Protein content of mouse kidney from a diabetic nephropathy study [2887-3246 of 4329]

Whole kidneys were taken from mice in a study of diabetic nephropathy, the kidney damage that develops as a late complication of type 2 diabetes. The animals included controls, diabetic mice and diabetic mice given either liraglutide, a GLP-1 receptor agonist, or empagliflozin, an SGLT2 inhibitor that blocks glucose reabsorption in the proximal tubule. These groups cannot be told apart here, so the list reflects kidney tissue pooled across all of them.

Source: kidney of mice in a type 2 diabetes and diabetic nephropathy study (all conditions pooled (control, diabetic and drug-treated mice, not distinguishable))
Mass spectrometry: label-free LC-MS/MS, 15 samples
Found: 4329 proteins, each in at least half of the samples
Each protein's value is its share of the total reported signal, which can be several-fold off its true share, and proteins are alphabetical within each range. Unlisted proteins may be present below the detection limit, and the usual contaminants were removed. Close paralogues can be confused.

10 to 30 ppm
gene	accession
Abhd10	Q6PE15
Abhd6	Q8R2Y0
Abraxas2	Q3TCJ1
Acaca	Q5SWU9
Acat3	Q80X81
Acbd5	Q5XG73
Acot11	Q8VHQ9
Acot7	Q91V12
Adck1	Q9D0L4
Adpgk	Q8VDL4
Adprh	P54923
Adprs	Q8CG72
Adss1	P28650
Afm	O89020
Ahnak2	A0A7N9VR94
Aif1	O70200
Aifm2	Q8BUE4
Akap9	Q70FJ1
Akr1b8	P45377
Ank1	Q02357
Ankrd44	B2RXR6
Apcs	P12246
Apoc1	P34928
Apon	G3X9D6
Aqp3	Q8R2N1
Arhgef16	Q3U5C8
Arl6ip5	Q8R5J9
Arvcf	P98203
Aspscr1	Q8VBT9
Asrgl1	Q8C0M9
Ate1	Q9Z2A5
Atl2	Q6PA06
Atp6v0d2	Q80SY3
Bin1	O08539
Bles03	Q8VD62
Bst2	Q8R2Q8
C1qa	P98086
C6	E9Q6D8
C8b	Q8BH35
Casp3	P70677
Cast	P51125
Cbx5	Q61686
Cd180	Q62192
Cdc5l	Q6A068
Ceacam1	P31809
Cert1	Q9EQG9
Ces1e	Q64176
Cfd	P03953
Chmp2a	Q9DB34
Clasp2	Q8BRT1
Clmn	Q8C5W0
Clrn3	Q8BHH8
Coa6	Q8BGD8
Col5a2	Q3U962
Commd1	Q8K4M5
Coq8b	Q566J8
Cpn1	Q9JJN5
Creg1	O88668
Crip1	P63254
Ctbp2	P56546
Cwh43	Q91YL7
Cyfip2	Q5SQX6
Dcun1d1	Q9QZ73
Ddx39a	Q8VDW0
Dera	Q91YP3
Dhodh	O35435
Dhrs11	Q3U0B3
Dmtn	Q9WV69
Dnajb12	Q9QYI4
Dnajc3	Q91YW3
Dock7	Q8R1A4
Dock8	Q8C147
Dsp	E9Q557
Dtx3l	Q3UIR3
Dtymk	P97930
Dynlt1	P51807
Dynlt3	P56387
Edf1	Q9JMG1
Efr3a	Q8BG67
Eif1a	Q60872
Eif2b2	Q99LD9
Eif2s3y	Q9Z0N2
Eif4b	Q8BGD9
Emb	P21995
Enah	Q03173
Endog	O08600
Eppk1	Q8R0W0
Exoc1	Q8R3S6
Exoc7	O35250
Exoc8	Q6PGF7
F10	O88947
Fabp7	P51880
Faf1	P54731
Fam114a2	Q8VE88
Fam136a	Q9CR98
Fbxo7	Q3U7U3
Fcgrt	Q61559
Fen1	P39749
Fermt1	P59113
Fnbp1	Q80TY0
Fnbp1l	Q8K012
Fuca1	Q99LJ1
Fuca2	Q99KR8
Fxr2	Q9WVR4
Fyco1	Q8VDC1
Galnt1	O08912
Gbp3	Q61107
Gbp9	Q6PG83
Gfer	P56213
Gm45808	A0A1B0GSH8
Gm56451	A0A338P6I9
Gng2	P63213
Gnpnat1	Q9JK38
Golph3	Q9CRA5
Gopc	Q8BH60
Gosr2	O35166
Gpam	Q61586
Gpm6a	P35802
Gprc5c	Q8K3J9
Grcc10	O35127
Grsf1	Q8C5Q4
Gtf2f1	Q3THK3
Hacd3	Q8K2C9
Hccs	P53702
Hdac6	Q9Z2V5
Herc4	Q6PAV2
Hexim1	Q8R409
Hgsnat	Q3UDW8
Hmbs	P22907
Hmox1	P14901
Hnmt	Q91VF2
Hook1	Q8BIL5
Htatip2	Q9Z2G9
Htt	P42859
Hypk	Q9CR41
Icam2	P35330
Ifi35	Q9D8C4
Igbp1	Q61249
Igkv12-44	A0A140T8M2
Igkv19-93	A0A0G2JFZ3
Igkv4-70	P04944
Inpp5d	Q9ES52
Ipo9	Q91YE6
Itih5	Q8BJD1
Jak1	P52332
Kcnj10	Q9JM63
Kdsr	Q6GV12
Kpna3	O35344
Kynu	Q9CXF0
Lama3	Q61789
Lclat1	Q3UN02
Lims2	Q91XD2
Lmo7	B7ZN52
Lrrc1	Q80VQ1
Lrrfip1	Q3UZ39
Lsm4	Q9QXA5
Lsm7	Q9CQQ8
Ltbp4	Q8K4G1
Ly6c1	P0CW02
Maip1	Q8BHE8
Man1b1	A2AJ15
Map1s	Q8C052
Mapk9	Q9WTU6
Mapt	P10637
Matn2	O08746
Mboat7	Q8CHK3
Mfap5	Q9QZJ6
Misp3	A0A087WQ89
Mmaa	Q8C7H1
Mocs3	A2BDX3
Mpdu1	Q9R0Q9
Mpv17	P19258
Mrpl13	Q9D1P0
Mrpl28	Q9D1B9
Mrpl58	Q8R035
Mrps10	Q80ZK0
Mrps11	Q9DCA2
Mrps14	Q9CR88
Mrps17	Q9CQE3
Mrps18b	Q99N84
Mrps21	P58059
Mrps25	Q9D125
Mrps28	Q9CY16
Mrps30	Q9D0G0
Mrps5	Q99N87
mt-Nd2	P03893
Mtor	Q9JLN9
Mvd	Q99JF5
Mxra7	Q9CZH7
Naa10	Q9QY36
Naa50	Q6PGB6
Nat2	P50295
Ncstn	P57716
Ndufaf1	Q9CWX2
Nhlrc3	Q8CCH2
Nhp2	Q9CRB2
Ninj1	O70131
Nisch	Q80TM9
Nol3	Q9D1X0
Nphs2	Q91X05
Ntn4	Q9JI33
Nudt14	Q9D142
Nudt6	Q8CH40
Nudt7	Q99P30
Nudt8	Q9CR24
Nup107	Q8BH74
Nup160	Q9Z0W3
Nup54	Q8BTS4
Obp1b	A2AEP0
Oxa1l	Q8BGA9
Pam16	Q9CQV1
Parp9	Q8CAS9
Patj	Q63ZW7
Pcdhga2	Q91XY6
Pctp	P53808
Pde12	Q3TIU4
Pef1	Q8BFY6
Pex11a	Q9Z211
Pi4k2a	Q2TBE6
Pin4	Q9CWW6
Pip4k2a	O70172
Pip4k2b	Q80XI4
Pkp4	Q68FH0
Plau	P06869
Plcb1	Q9Z1B3
Plcd1	Q8R3B1
Pnkd	A0A0R4J1J1
Pnkp	Q9JLV6
Poglut3	G5E897
Polr2b	Q8CFI7
Ppbp	Q9EQI5
Ppp2r5e	Q61151
Ppwd1	Q8CEC6
Prcp	Q7TMR0
Prkaa2	Q8BRK8
Prmt5	Q8CIG8
Prorsd1	Q9D820
Prpf40a	Q9R1C7
Prps1l1	Q8C5R8
Psmb10	O35955
Psmd10	Q9Z2X2
Psmg1	Q9JK23
Psph	Q99LS3
Ptdss2	Q9Z1X2
Ptgds	O09114
Ptgr1	Q91YR9
Ptk2b	Q9QVP9
Ptprj	Q64455
Rab22a	P35285
Rab31	Q921E2
Rab32	Q9CZE3
Rab3gap2	Q8BMG7
Ranbp3	Q9CT10
Raver1	Q9CW46
Rbks	Q8R1Q9
Rbm19	Q8R3C6
Rbm25	B2RY56
Rdh10	Q8VCH7
Rdh13	Q8CEE7
Rela	Q04207
Rheb	Q921J2
Ripk1	Q60855
Rnps1	Q99M28
Rpa1	Q8VEE4
Rpl39	P62892
S100a9	P31725
Sars2	Q9JJL8
Sccpdh	Q8R127
Scrn1	Q9CZC8
Scyl1	Q9EQC5
Sec24a	Q3U2P1
Sec62	Q8BU14
Selenot	P62342
Setd3	Q91WC0
Sf1	Q64213
Sf3b6	P59708
Sirt3	Q8R104
Slc1a1	P51906
Slc25a16	Q8C0K5
Slc2a1	P17809
Slc30a9	Q5IRJ6
Slc39a7	Q31125
Slc51b	Q80WK2
Slc5a12	Q49B93
Slc7a8	Q9QXW9
Slco1a6	Q99J94
Slfn5	Q8CBA2
Smim26	Q3V460
Smpd4	Q6ZPR5
Sms	P97355
Snf8	Q9CZ28
Snrpc	Q62241
Snrpg	P62309
Snx8	Q8CFD4
Sp100	Q8C405
Spg7	Q3ULF4
Spink1	P09036
Spp2	Q8K1I3
Sptlc2	P97363
Srp19	Q9D7A6
Srrm1	Q52KI8
Srsf9	Q9D0B0
Stam	P70297
Strip1	Q8C079
Stx3	Q64704
Stxbp1	O08599
Sult1a1	P52840
Supt16h	Q920B9
Supv3l1	Q80YD1
Swap70	Q6A028
Tamm41	Q3TUH1
Tbc1d13	Q8R3D1
Tbl2	Q9R099
Tfrc	Q62351
Tha1	Q6XPS7
Thada	A8C756
Them6	Q80ZW2
Thyn1	Q91YJ3
Tial1	P70318
Timmdc1	Q8BUY5
Tm9sf1	Q9DBU0
Tmbim6	Q9D2C7
Tmem14c	Q9CQN6
Tmem176b	Q9R1Q6
Tmem19	Q91W52
Tmem229a	B9EJI9
Tmx2	Q9D710
Tnpo3	Q6P2B1
Tom1l2	Q5SRX1
Tomm34	Q9CYG7
Tor1aip2	Q8BYU6
Tradd	Q3U0V2
Trappc8	A0A286YCX6
Triap1	Q9D8Z2
Trim47	Q8C0E3
Triobp	Q99KW3
Trpv4	Q9EPK8
Ttn	A2ASS6
Tubb3	Q9ERD7
U2surp	Q6NV83
Uba5	Q8VE47
Uba7	Q9DBK7
Ublcp1	Q8BGR9
Ubtf	P25976
Ubxn1	Q922Y1
Usp2	O88623
Vamp3	P63024
Vps28	Q9D1C8
Vps37b	Q8R0J7
Vps51	Q3UVL4
Vrk3	Q8K3G5
Wdr5	P61965
Wdr77	Q99J09
Xpnpep3	B7ZMP1
Xrcc5	P27641
Yipf5	Q9EQQ2
Zbtb20	Q8K0L9
Znf22	Q9ERU3
Znf536	Q8K083
Zpr1	Q62384